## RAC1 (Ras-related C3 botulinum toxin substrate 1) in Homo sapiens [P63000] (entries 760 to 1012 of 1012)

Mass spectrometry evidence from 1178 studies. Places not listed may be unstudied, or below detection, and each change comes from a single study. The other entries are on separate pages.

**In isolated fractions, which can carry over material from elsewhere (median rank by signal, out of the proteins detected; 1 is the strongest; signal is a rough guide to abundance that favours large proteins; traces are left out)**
• middle frontal gyrus, membranes [rank 180 of 1700 (1 study)]
• HCT116 cells, culture medium [rank 210 of 2400 (1 study)]
• BLaER1 cells, chromatin [rank 310 of 4800 (1 study)]
• LoVo cells, culture medium [rank 210 of 2100 (1 study)]
• RPE-1 cells, cell-derived extracellular matrix [rank 160 of 1200 (1 study)]
• breast adipose tissue, extracellular vesicles [rank 220 of 2300 (1 study)]
• A3.01 cells, extracellular vesicles [rank 130 of 770 (1 study)]
• rhabdomyosarcoma cells, membranes [rank 310 of 4500 (1 study)]
• MHCCLM3 cells, extracellular vesicles [rank 180 of 1500 (1 study)]
• LS1034 cells, culture medium [rank 360 of 5700 (1 study)]
• lung, extracellular vesicles [rank 200 of 1800 (1 study)]
• platelets, secretome [rank 210 of 1900 (1 study)]
• SH-SY5Y cells, mitochondria [rank 270 of 3000 (1 study)]
• PNT2 cells, membranes [rank 280 of 3000 (1 study)]
• cingulate gyrus, sarkosyl-insoluble fraction [rank 170 of 1100 (1 study)]
• virions (Human betaherpesvirus 5 with Homo sapiens) [rank 280 of 2800 (1 study)]
• K562 cells, mitochondria soluble fraction [rank 250 of 2200 (1 study)]
• OMM2.5 cells, extracellular vesicles [rank 220 of 1600 (1 study)]
• HFFF-TERT fibroblasts, cell surface [rank 240 of 1900 (2 studies, 210 to 260)]
• MHCC97L cells, extracellular vesicles [rank 210 of 1500 (1 study)]
• seminal plasma, extracellular vesicles [rank 260 of 2200 (1 study)]
• CD4+ T cells, cell surface [rank 110 of 420 (1 study)]
• U2OS cells, chromatin [rank 340 of 3600 (2 studies, 230 to 450)]
• Caco-2 cells, membranes [rank 290 of 2600 (1 study)]
• U937 cells, culture medium [rank 260 of 2100 (1 study)]
• blood plasma, extracellular vesicles [rank 190 of 1100 (6 studies, 120 to 320)]
• CD14+ monocytes, cell surface [rank 130 of 500 (1 study)]
• engineered vascular tissue, soluble extract [rank 520 of 8100 (1 study)]
• MCF7 cells, extracellular vesicles [rank 260 of 2000 (3 studies, 47 to 410)]
• HT-29 cells, culture medium [rank 270 of 2200 (1 study)]
• cerebrospinal fluid, extracellular vesicles [rank 130 of 470 (1 study)]
• hippocampus, lysis buffer extract [rank 390 of 4300 (1 study)]
• HEK293 cells, culture medium [rank 300 of 2500 (1 study)]
• T cells, extracellular vesicles [rank 140 of 560 (1 study)]
• kidney organoids, cellular fraction [rank 390 of 4100 (1 study)]
• monocyte-derived macrophages, cell surface [rank 190 of 890 (1 study)]
• Brodmann area 39 cortex, sarkosyl-insoluble fraction [rank 220 of 1200 (1 study)]
• brain, sarkosyl-insoluble fraction [rank 320 of 2500 (1 study)]
• engineered vascular tissue, ECM-enriched extract (guanidine) [rank 570 of 7800 (1 study)]
• cerebral organoids, extracellular vesicles [rank 240 of 1300 (1 study)]
• fetal cortex cerebroids, cellular CHAPS-soluble fraction [rank 350 of 2700 (1 study)]
• THP-1 cells, culture medium [rank 310 of 2000 (1 study)]
• DOK cells, migrasomes [rank 330 of 2300 (1 study)]
• MIHA cells, extracellular vesicles [rank 300 of 1800 (1 study)]
• glomerulus, extracellular matrix-enriched fraction [rank 230 of 1100 (1 study)]
• endometrial tumor, extracellular vesicles [rank 220 of 900 (1 study)]
• fetal cortex cerebroids, soluble ECM fraction [rank 390 of 2800 (1 study)]
• foreskin fibroblasts, nucleus [rank 490 of 4500 (1 study)]
• PLB-985 cells, extracellular vesicles [rank 290 of 1500 (1 study)]
• MDA-MB-231 cells, sheddome supernatant [rank 350 of 2100 (1 study)]
• U2OS cells, nucleus [rank 430 of 3100 (1 study)]
• breast fibroblasts, extracellular vesicles [rank 340 of 1900 (1 study)]
• BJ fibroblasts, protein aggregates [rank 300 of 1500 (1 study)]
• PLB-985 cells, extracellular vesicles (Homo sapiens with Aspergillus fumigatus) [rank 310 of 1500 (1 study)]
• brain microvessels, microvessels [rank 320 of 1600 (1 study)]
• PANC-1 cells, culture medium [rank 320 of 1600 (1 study)]
• apoptotic bodies, extracellular vesicles [rank 380 of 2200 (1 study)]
• T128 cells, cell surface [rank 430 of 2800 (1 study)]
• SH-SY5Y cells, cell surface [rank 400 of 2300 (1 study)]
• HPDE cells, culture medium [rank 380 of 2000 (1 study)]
• N/TERT keratinocytes, cell surface [rank 470 of 2800 (1 study)]
• aorta, whole extract [rank 310 of 1200 (1 study)]
• SHEP21N cells, membranes [rank 500 of 3200 (1 study)]
• kidney tubulointerstitium, cellular fraction [rank 400 of 2000 (1 study)]
• retina, lysis buffer extract [rank 610 of 4400 (1 study)]
• U2OS cells, SDS-insoluble fraction [rank 290 of 1000 (1 study)]
• frontal cortex, aggregate-depleted supernatant [rank 360 of 1500 (1 study)]
• A549 cells, late endosomes (Homo sapiens with Influenza A virus) [rank 800 of 7200 (1 study)]
• lung, soluble fraction [rank 450 of 2300 (1 study)]
• SK-BR-3 cells, membranes [rank 470 of 2500 (1 study)]
• A549 cells, early endosomes (Homo sapiens with Influenza A virus) [rank 820 of 7400 (1 study)]
• RPE1 cells, DNA-protein cross-links [rank 450 of 2200 (1 study)]
• HCT116 cells, membranes [rank 540 of 3100 (2 studies, 480 to 610)]
• glomerulus, cellular fraction [rank 470 of 2300 (1 study)]
• fibroblasts, organelles [rank 820 of 6700 (1 study)]
• HEK293F cells, nucleus [rank 720 of 5100 (1 study)]
• cerebral cortex, synaptoneurosomes [rank 740 of 5400 (1 study)]
• metastatic melanoma tissue, extracellular vesicles [rank 790 of 6000 (1 study)]
• cerebral cortex, microvessels [rank 790 of 6100 (1 study)]
• JEG-3 cells, extracellular vesicles (Homo sapiens with Zika virus) [rank 420 of 1600 (1 study)]
• Ewing sarcoma xenograft tumors, plasma membrane (Homo sapiens with Mus musculus) [rank 450 of 1800 (1 study)]
• K562 cells, mitochondria [rank 590 of 3100 (1 study)]
• fibroblasts, organelles (Homo sapiens with Murine respirovirus) [rank 880 of 6700 (1 study)]
• SUP-B15 cells, cell surface [rank 520 of 2300 (1 study)]
• HEK293 cells, soluble fraction [rank 710 of 4200 (1 study)]
• bronchoalveolar lavage fluid, depleted of abundant proteins [rank 450 of 1700 (1 study)]
• KM12L4a cells, culture medium [rank 580 of 2700 (1 study)]
• lung adenocarcinoma cell lines, membranes [rank 540 of 2200 (1 study)]
• IMR-90 cells, soluble fraction [rank 970 of 7100 (1 study)]
• kidney tubulointerstitium, extracellular matrix-enriched fraction [rank 460 of 1500 (1 study)]
• adipocytes, mitochondria [rank 530 of 2000 (1 study)]
• bone marrow mesenchymal stromal cells, culture medium [rank 530 of 1900 (1 study)]
• Caco-2 cells, culture medium [rank 570 of 2200 (1 study)]
• mesenchymal stromal cells, extracellular vesicles [rank 570 of 2200 (1 study)]
• MIA PaCa-2 cells, soluble fraction [rank 550 of 2000 (1 study)]
• hippocampus, RIPA buffer extract [rank 800 of 4200 (1 study)]
• RS4;11 cells, cell surface [rank 610 of 2400 (1 study)]
• iPSC-derived motor neurons, synaptosomes [rank 720 of 3300 (1 study)]
• skin, amyloid fibril extract [rank 550 of 1900 (1 study)]
• HCT116 cells, mitochondria [rank 670 of 2700 (1 study)]
• REH cells, cell surface [rank 620 of 2300 (1 study)]
• HEK293T cells, lysosomes [rank 690 of 2700 (1 study)]
• umbilical vein endothelial cells, mitochondria (Homo sapiens with Acinetobacter baumannii) [rank 690 of 2600 (1 study)]
• iPSC-derived cortical neurons, insoluble fraction [rank 790 of 3200 (1 study)]
• ASC52telo cells, extracellular vesicles [rank 910 of 3700 (1 study)]
• U2OS cells, microtubule-enriched residue [rank 800 of 2800 (1 study)]
• HEK293T cells, mitochondria [rank 800 of 2800 (2 studies, 770 to 820)]
• IMR-90 cells, insoluble fraction [rank 1300 of 7300 (1 study)]
• HBEC34-KT cells, culture medium [rank 1100 of 5000 (1 study)]
• HEK293T cells, REEP5-positive ER membrane vesicles [rank 1000 of 3700 (1 study)]
• HEK293T cells, microsomes [rank 1400 of 6400 (1 study)]
• HCT116 cells, nucleus [rank 1300 of 4700 (1 study)]
• retinal pigment epithelium, mitochondria-enriched fraction [rank 1200 of 4100 (1 study)]
• fibroblasts, nucleus (Homo sapiens with Murine respirovirus) [rank 1500 of 6600 (1 study)]
• fibroblasts, nucleus [rank 1600 of 6600 (1 study)]
• HEK293 cells, chromatin [rank 1300 of 4500 (1 study)]

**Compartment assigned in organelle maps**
• plasma membrane [Flp-In 293 cells, MRC-5 cells, fibroblasts, HFFF2 cells, HEK293 cells, U2OS cells, THP-1 cells, iNeurons, CFBE41o- cells, A549 cells]

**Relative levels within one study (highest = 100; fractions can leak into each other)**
• ABC-1 cells 100, RERF-LC-KJ cells 56, PC-3 cells 9
• foreskin fibroblasts 100, embryoid bodies 43, induced pluripotent stem cells 41
• HT-29 cells 100, induced pluripotent stem cells 60, RKO cells 49
• foreskin fibroblasts 100, embryoid bodies 61, embryonic stem cells 56
• SUP-B15 cells cell surface 100, REH cells cell surface 75, KOPN-8 cells cell surface 36, EBV B lymphoblastoid cells cell surface 20, down to BEL-1 cells cell surface 4
• epidermis 100, subcutis 42, dermis 42, stratum corneum 38
• Mono-Mac-6 cells 100, NB4 cells 94, Kasumi-1 cells 89, THP-1 cells 88, down to SET-2 cells 5
• fractions of trophectoderm stem cells: extracellular vesicles 100, whole 20, nanovesicles 10
• vertebra 100, skull 86, pelvis 50
• U2OS cells 100, RPE1 cells 91, HCT116 cells 59, HEK293T cells 43
• SNU-387 cells 100, SNU-182 cells 56, Hep3B cells 52, PH5CH hepatocytes 49, down to HepG2 cells 32
• SNU-387 cells 100, PH5CH-LTm cells 62, PH5CM-LTb1 cells 57, SNU-182 cells 56, down to HepG2 cells 32
• GIN31 cells 100, GIN28 cells 59, GIN8 cells 56, astrocytes 46
• GIN31 cells membranes 100, GIN8 cells membranes 75, GIN28 cells membranes 59, astrocytes membranes 45
• ES-2 cells 100, JHOC-5 cells 72, SK-OV-3 cells 71, NIH:OVCAR-3 cells 67, down to A2780 cells 38
• gastric tumor tissue immune cells 100, gastric tumor stroma 56, gastric tumor tissue 25
• NOMO-1 cells 100, MOLM-16 cells 73, K562 cells 36
• fractions of aorta: whole extract 100, anion exchange late peak 67, anion exchange early peak 48

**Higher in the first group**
• PeS-9 (4 µM, 48 h) vs DMSO vehicle [human 22Rv1 prostate cancer cells]: 1.7-fold (n=3)
• EBV infection (4 days) vs uninfected [primary B cells isolated from human peripheral blood and cultured]: 1.4-fold (n=3)
• EBV infection (7 days) vs uninfected [primary B cells isolated from human peripheral blood and cultured]: 1.8-fold (n=3)
• EBV infection (14 days) vs uninfected [primary B cells isolated from human peripheral blood and cultured]: 1.6-fold (n=3)
• EBV infection (28 days) vs uninfected [primary B cells isolated from human peripheral blood and cultured]: 1.3-fold (n=3)
• hESC-macrophage engraftment vs no macrophages, day 3 [engineered cardiac microtissues from human embryonic stem cell-derived cardiomyocytes and fibroblasts]: 1.9-fold (n=7)
• microsatellite stable colorectal cancer vs healthy colon [newly synthesized secreted proteins in culture medium of patient-derived colon organoids]: 4.3-fold (n=3)
• 14 days of differentiation (PBS) vs undifferentiated [human neural stem cells differentiated in culture for 14 days vs human neural stem cells in culture]: 1.7-fold (n=3)
• CSC-enriched spheroids in serum-free 3D culture vs adherent parental cells in serum-containing medium [human HCT116 colorectal cancer cells]: 1.5-fold (n=3)
• cysteine-free medium vs complete medium (24 h) [human HEK293T cells]: 1.7-fold (n=4)
• MG132 vs DMSO in cysteine-free medium [human HEK293T cells]: 3.8-fold (n=4)
• MLN4924 vs DMSO in cysteine-free medium [human HEK293T cells]: 4-fold (n=4)
• sodium butyrate (0.5 mM, 5 days) vs undifferentiated [human HL-60 clone 15 cells]: 2-fold (n=4)
• sodium butyrate plus IL-5 (5 days) vs undifferentiated [human HL-60 clone 15 cells]: 2.1-fold (n=4)
• induced hepatocytes vs iPSCs, both control [induced hepatocytes differentiated from human iPSCs in culture vs human induced pluripotent stem cells]: 1.6-fold (n=5)
• Ngn2-induced neurons (18 days) vs hiPSCs [human hiPSC-derived Ngn2-induced neurons vs human hiPSCs]: 3-fold (n=2)
• day 1 vs day 0 of neuronal differentiation [H9 human embryonic stem cells differentiating into induced neurons by NGN2 induction]: 1.3-fold (n=2)
• day 2 vs day 0 of neuronal differentiation [H9 human embryonic stem cells differentiating into induced neurons by NGN2 induction]: 1.7-fold (n=2)
• day 4 vs day 0 of neuronal differentiation [H9 human embryonic stem cells differentiating into induced neurons by NGN2 induction]: 1.7-fold (n=2)
• day 6 vs day 0 of neuronal differentiation [H9 human embryonic stem cells differentiating into induced neurons by NGN2 induction]: 1.9-fold (n=2); this study has 3 more such comparisons
• 9 days of differentiation vs undifferentiated iPSCs [human iPSC-derived NGN2-induced glial-free excitatory neurons (igNeurons) differentiated from iPSCs]: 2.4-fold (n=3)
• day 40 neurons vs undifferentiated iPSCs [human iPSC-derived NGN2-induced glial-free excitatory neurons (igNeurons) differentiated from iPSCs]: 3.9-fold (n=3)
• day 7 of neuronal induction vs undifferentiated iPSCs [human iPSC-derived cells carrying doxycycline-inducible NGN2, cultured feeder-free]: 1.6-fold (n=3)
• day 14 of neuronal induction vs undifferentiated iPSCs [human iPSC-derived cells carrying doxycycline-inducible NGN2, cultured feeder-free]: 1.7-fold (n=3)
• iPSC-derived endothelial cells (day 21) vs undifferentiated iPSCs [human iPSC-derived endothelial cells vs human induced pluripotent stem cells]: 2-fold (n=3)
• day 17 of differentiation vs day 0 [human induced pluripotent stem cells differentiated into keratinocytes in culture]: 1.9-fold (n=5)
• day 7 of neuronal differentiation vs undifferentiated iPSCs [human KOLF2.1J iPSCs differentiated into neurons in culture]: 2.1-fold (n=5)
• day 10 of neuronal differentiation vs undifferentiated iPSCs [human KOLF2.1J iPSCs differentiated into neurons in culture]: 2.5-fold (n=5)
• day 14 of neuronal differentiation vs undifferentiated iPSCs [human KOLF2.1J iPSCs differentiated into neurons in culture]: 2.8-fold (n=5)
• day 21 of neuronal differentiation vs undifferentiated iPSCs [human KOLF2.1J iPSCs differentiated into neurons in culture]: 2.8-fold (n=5)
• day 28 of neuronal differentiation vs undifferentiated iPSCs [human KOLF2.1J iPSCs differentiated into neurons in culture]: 3.2-fold (n=5)
• day 5 vs day 0 of doxycycline-induced NGN3 differentiation [human NGN3-inducible iPSC-derived neurons (NGN3m line) differentiated in culture]: 1.9-fold (n=3)
• day 4 of differentiation vs day 0 iPSCs [human Ff-I01 iPSCs differentiated into hepatocyte-like cells in 2D culture]: 1.3-fold (n=2)
• day 9 of differentiation vs day 0 iPSCs [human Ff-I01 iPSCs differentiated into hepatocyte-like cells in 2D culture]: 1.5-fold (n=3)
• day 11 of differentiation vs day 0 iPSCs [human Ff-I01 iPSCs differentiated into hepatocyte-like cells in 2D culture]: 1.4-fold (n=3)
• day 13 of differentiation vs day 0 iPSCs [human Ff-I01 iPSCs differentiated into hepatocyte-like cells in 2D culture]: 1.8-fold (n=3); this study has 2 more such comparisons
• MYLIP knockdown vs non-targeting control [lysosomes isolated by Lyso-IP from human K562 CRISPRi cells (total lysosomal extract)]: 1.6-fold (n=3)
• day 15 of differentiation vs day 0, wild type [human LUHMES cells differentiated towards neurons in culture]: 2-fold (n=3)
• CL1-5 cell line vs CL1-0 cell line [membrane proteins from human lung adenocarcinoma cell lines]: 2.3-fold (n=3)
• day 8 vs day 0 of neuronal induction, 2D culture [human ReNcell neural stem cells differentiated into neurons]: 1.4-fold (n=2)
• day 18 vs day 0 of neuronal induction, 2D culture [human ReNcell neural stem cells differentiated into neurons]: 1.5-fold (n=2)
• day 3 vs day 0 of neuronal induction, 3D culture [human ReNcell neural stem cells differentiated into neurons]: 1.3-fold (n=2)
• day 8 vs day 0 of neuronal induction, 3D culture [human ReNcell neural stem cells differentiated into neurons]: 1.5-fold (n=2)
• day 18 vs day 0 of neuronal induction, 3D culture [human ReNcell neural stem cells differentiated into neurons]: 1.5-fold (n=2)
• differentiated vs undifferentiated, wild type [human SH-SY5Y neuroblastoma cells]: 1.6-fold (n=3)
• TNF plus cycloheximide (4 h) vs before treatment [culture supernatant of human THP-1 cells]: 5.3-fold (n=4)
• TNF plus cycloheximide (24 h) vs before treatment [culture supernatant of human THP-1 cells]: 2.1-fold (n=4)

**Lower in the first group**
• 22Rv1 prostate cancer cells vs benign RWPE-1 cells, both in MEM [human 22Rv1 prostate cancer cells vs human RWPE-1 benign prostate epithelial cells]: 1.5-fold (n=3)
• adrenocortical tumour vs normal adrenal tissue [adrenal gland tissue from children]: 1.7-fold (n=32)
• active MSC-EV preparations vs platelet lysate EV control [extracellular vesicles from conditioned medium of human bone marrow mesenchymal stromal cells vs extracellular vesicles prepared from unconditioned platelet lysate-supplemented culture medium]: 1.4-fold (n=3)
• SARS-CoV-2 infection (24 h) vs mock [human Calu-3 cells]: 1.4-fold (n=3)
• development group (neonates and infants) vs children and adults [brain microvessels isolated from post-mortem human cortex]: 1.7-fold (n=10)
• 14 days on 2D polystyrene vs day 0 [CD34-positive hematopoietic stem cells from mobilized peripheral blood of healthy donors, expanded in vitro]: 1.9-fold (n=4)
• vaccinia virus infection (18 h) vs mock [human HFFF-TERT fibroblasts, cell-surface glycoprotein enrichment]: 2.3-fold (n=2)
• MERS-CoV infection (24 h) vs mock [human Huh7 hepatoma cells]: 1.3-fold (n=3)
• FAM134C-GFP rescue vs double knockout without rescue [human H9 embryonic stem cell-derived induced neurons at day 12 of differentiation]: 1.5-fold (n=3)
• iPSC 201B7 vs parental dermal fibroblasts [human induced pluripotent stem cells 201B7 vs human dermal fibroblasts HDF1388 in culture]: 1.5-fold (n=3)
• aneurysm tissue without thrombus vs control aorta [infrarenal abdominal aorta tissue from human adults]: 1.8-fold (n=5)
• differentiation day 3 (72 h) vs proliferating myoblasts (day -1) [immortalized human KM155C25 skeletal muscle satellite cells]: 1.4-fold (n=3)
• differentiation day 4 (96 h) vs proliferating myoblasts (day -1) [immortalized human KM155C25 skeletal muscle satellite cells]: 1.5-fold (n=3)
• co-culture with neural progenitor cells vs spheroids alone [human MCF-7 breast cancer cells FACS-sorted from 3D spheroids]: 2.1-fold (n=4)
• formalin-fixed paraffin-embedded vs fresh frozen preservation [WHO grade I meningioma tumour tissue from patients]: 1.9-fold (n=8)
• CDS2 knockout vs control sgRNA [human NCI-H2030 lung cancer cells]: 1.8-fold (n=4)
• synovial sarcoma vs undifferentiated pleomorphic sarcoma [formalin-fixed paraffin-embedded soft tissue sarcoma tumours from patients]: 1.8-fold (n=8)
• temozolomide for 6 days vs untreated [human U251 glioblastoma cells under continuous temozolomide treatment]: 1.8-fold (n=5)

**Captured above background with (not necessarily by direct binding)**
• FLAG-PLIN5 pull-down vs FLAG-β-Gal pull-down [anti-FLAG pull-downs from human AC16 cardiomyocytes]: quantified only in PLIN5 wt IP (n=3)
• FLAG-PLIN5(Δ461-463) pull-down vs FLAG-β-Gal pull-down [anti-FLAG pull-downs from human AC16 cardiomyocytes]: quantified only in PLIN5 Δ461-463 IP (n=3)
• nanoparticle set A enrichment vs no nanoparticles [human cerebrospinal fluid peptides in the flow-through of mixed-mode anion exchange glycopeptide enrichment]: quantified only in Nanoparticle A (n=2)
• nanoparticle set B enrichment vs no nanoparticles [human cerebrospinal fluid peptides in the flow-through of mixed-mode anion exchange glycopeptide enrichment]: quantified only in Nanoparticle B (n=2)
• TMEM126A-Flag pull-down vs wild-type control, digitonin [anti-FLAG pull-downs from human cultured cells]: 2.2-fold (n=3)
• FLAG-RAC1 pull-down vs empty vector [anti-FLAG pull-downs from human HCT116 cells]: 6.9-fold (n=8)
• LYN-miniTurbo pull-down vs GFP-miniTurbo, both DMSO [streptavidin pull-downs of miniTurbo proximity labelling in human Flp-In T-REx 293 cells]: 3.4-fold (n=3)
• RIPK2-miniTurbo pull-down vs GFP-miniTurbo, both DMSO [streptavidin pull-downs of miniTurbo proximity labelling in human Flp-In T-REx 293 cells]: 2.2-fold (n=3)
• MAGOH-Δ37 pull-down vs anti-FLAG control [anti-FLAG pull-downs from human HEK-293 cells]: 2.1-fold (n=3)
• POU5F1B-HA pull-down vs GFP control [anti-HA pull-downs from human HT29 colorectal cancer cells with doxycycline-induced transgene]: 2.3-fold (n=3)
• TLR7 probe vs IgG control [streptavidin pull-downs of cell-surface proximity-labelled human MEL562 melanoma cells]: 5.5-fold (n=3)
• FRS2-APEX2 pull-down vs FRS2-mNeonGreen no-APEX control, in serum-free medium [streptavidin pull-downs of biotin-phenol-labeled proteins from human UW228 medulloblastoma cells expressing FRS2 fusions]: 2.1-fold (n=3)

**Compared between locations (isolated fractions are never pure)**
• anion exchange early peak vs protein extract [guanidine-HCl extracts of thoracic aortic aneurysm tissue from patients]: 1.9-fold lower (n=3)
• density fraction 4 (endo-lysosomal-enriched EVs) vs fraction 1 (plasma membrane-enriched EVs) [extracellular vesicles isolated by density gradient from postmortem brain tissue of individuals with Alzheimer's disease]: 2.5-fold lower (n=8)
• density fraction 7 (mitochondria-enriched EVs) vs fraction 4 (endo-lysosomal-enriched EVs) [extracellular vesicles isolated by density gradient from postmortem brain tissue of individuals with Alzheimer's disease]: 2.1-fold lower (n=8)
• density fraction 8 vs fraction 1 [extracellular vesicles isolated by density gradient from postmortem brain tissue of individuals with Alzheimer's disease]: 2.5-fold lower (n=5)
• nucleus vs cytosol, resting cells [Homo sapiens CD4+ T cells]: 2.1-fold lower (n=3)
• membrane/organelle fraction vs cytosol, resting cells [Homo sapiens CD4+ T cells]: 1.8-fold lower (n=3)
• isolated cerebral vessels vs bulk cortical tissue [cortical brain tissue of healthy adult humans]: 3.2-fold lower (n=4)
• exomeres vs extracellular vesicle pellet, 2D culture [conditioned medium of human DiFi colorectal cancer cells]: 3.1-fold lower (n=3)
• supermeres vs extracellular vesicle pellet, 2D culture [conditioned medium of human DiFi colorectal cancer cells]: 2.4-fold lower (n=3)
• non-vesicular fraction vs small EVs [conditioned medium of human DiFi colorectal cancer cells grown in a 3D hollow-fiber bioreactor]: quantified only in Small EVs (n=4)
• epithelium overlying fibroblastic foci vs IPF alveoli [laser-capture microdissected formalin-fixed lung tissue from humans]: 1.6-fold lower (n=11)
• fibroblasts vs iPSCs [Homo sapiens]: 2.2-fold higher (n=3)
• foreskin fibroblasts vs H9 embryonic stem cells [Homo sapiens]: 1.7-fold higher (n=3)
• foreskin fibroblasts vs HS980 embryonic stem cells [Homo sapiens]: 1.6-fold higher (n=3)
• tumor cell regions vs cancer-associated fibroblast regions [Homo sapiens]: 2.2-fold lower (n=3)
• plasma membrane vs crude membrane in HBMEC/ciB cells [Homo sapiens HBMEC/ciB cells]: 1.7-fold higher (n=3)
• plasma membrane vs crude membrane in hCMEC/D3 cells [Homo sapiens hCMEC/D3 cells]: 1.6-fold higher (n=3)
• nuclear fraction vs cytoplasmic fraction [Homo sapiens HEK293F cells]: 1.9-fold lower (n=4)
• hepatic stellate cells vs hepatocytes [Homo sapiens]: 2-fold higher (n=3)
• HepG2 cells vs PH5CH hepatocytes [Homo sapiens]: 1.5-fold lower (n=3)
• HT-29 cells vs iPSCs [Homo sapiens]: 1.7-fold higher (n=3)
• HUVECs vs iPSCs [Homo sapiens]: 2.4-fold higher (n=3)
• 100,000 g pellet vs 10,000 g pellet [extracellular vesicles from conditioned medium of human Jurkat cells]: 2-fold higher (n=3)
• MoVes vs small EVs [extracellular vesicles from human MDA-MB-231 breast cancer cells]: 1.9-fold higher (n=3)
• extracellular vesicle fraction vs soluble factor fraction [serum-free conditioned medium of human MRC5 lung fibroblasts]: 5.1-fold higher (n=5)
• ductal organoids vs exocrine tissue [Homo sapiens]: quantified only in Ductal organoids (n=2)
• PC3 vs 22RV1 cells, both vehicle controls in full medium [Homo sapiens]: 2.4-fold higher (n=2)
• SCC-25 cells vs HSC-6 cells [Homo sapiens]: 1.5-fold higher (n=3)
• skull vs pelvis [Homo sapiens]: 1.7-fold higher (n=15)
• small extracellular vesicles vs cell lysate [human SW480 colorectal cancer cells]: 7.5-fold higher (n=3)
• large extracellular vesicles vs cell lysate [human SW480 colorectal cancer cells]: 7-fold higher (n=3)
• small membrane-bound remnants vs cell lysate [human SW480 colorectal cancer cells]: 2-fold higher (n=3)
• small extracellular vesicles vs cell lysate [human SW620 colorectal cancer cells]: 8.2-fold higher (n=3)
• large extracellular vesicles vs cell lysate [human SW620 colorectal cancer cells]: 7.1-fold higher (n=3)
• small membrane-bound remnants vs cell lysate [human SW620 colorectal cancer cells]: 2.4-fold higher (n=3)
• extruded nanovesicles vs whole cell lysate [Homo sapiens trophectoderm stem cells]: 2.2-fold lower (n=5)
• extracellular vesicles vs whole cell lysate [Homo sapiens trophectoderm stem cells]: 5.1-fold higher (n=6)
• white matter vs cortex in control brain [laser-microdissected formalin-fixed post-mortem human brain tissue]: 1.7-fold higher (n=3)

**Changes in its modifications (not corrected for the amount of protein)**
• K128 ubiquitination (GlyGly on lysine) (P63000): serpinc1 overexpression vs control lentivirus [human HepG2 cells stably transduced with lentivirus]: 2.7-fold lower (n=3)
• K133 ubiquitylation (GlyGly on lysine) (P63000): atrial fibrillation vs sinus rhythm [left atrial appendage tissue of patients undergoing cardiac valve surgery]: 1.5-fold higher (n=3)
• K147 ubiquitination (GlyGly-Lys) (P63000): SARS-CoV-2 infection (24 h) vs mock [human A549-ACE2 cells]: 6.1-fold lower (n=4)